YGL108C Uncharacterized protein YGL108C, Saccharomyces cerevisiae

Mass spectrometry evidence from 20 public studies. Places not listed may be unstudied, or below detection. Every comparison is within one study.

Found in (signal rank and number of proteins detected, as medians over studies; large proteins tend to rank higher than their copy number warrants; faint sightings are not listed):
- cultured cells — rank 2200 of 3900 (17 studies, middle half 1800 to 2500)

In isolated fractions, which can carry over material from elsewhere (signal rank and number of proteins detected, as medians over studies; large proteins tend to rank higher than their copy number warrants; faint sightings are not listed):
- cultured cells, mitochondria — rank 1000 of 4100 (1 study)

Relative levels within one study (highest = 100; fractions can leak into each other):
- fractions of cultured cells: ER membranes, Rtn1 immunoisolation 100, carbonate-washed membranes 76, crude membranes 46, whole 23

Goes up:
- 2 h glycerol at 37°C vs glucose, wild type [Saccharomyces cerevisiae BY4741 cells]: 1.6x (n=4)
- 37 °C vs 23 °C in wild type [mitochondria isolated from Saccharomyces cerevisiae YPH499 cells]: 1.9x (n=4)

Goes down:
- Zeocin vs untreated, in wild-type cells [chromatin fraction of alpha-factor G1-arrested Saccharomyces cerevisiae cells]: 1.9x (n=3)
- spe1 deletion vs wild type, both under 6 h nitrogen starvation [Saccharomyces cerevisiae BY4741 yeast cells]: 2.7x (n=4)

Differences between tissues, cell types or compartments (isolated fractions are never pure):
- Elo3-isolated ER membranes vs whole cell lysate [Saccharomyces cerevisiae cells expressing Elo3 bait grown in SCD complete medium]: 5.8x higher (n=3)
- Rtn1-isolated ER membranes vs whole cell lysate [Saccharomyces cerevisiae cells expressing Rtn1 bait grown in SCD complete medium]: 6.3x higher (n=3)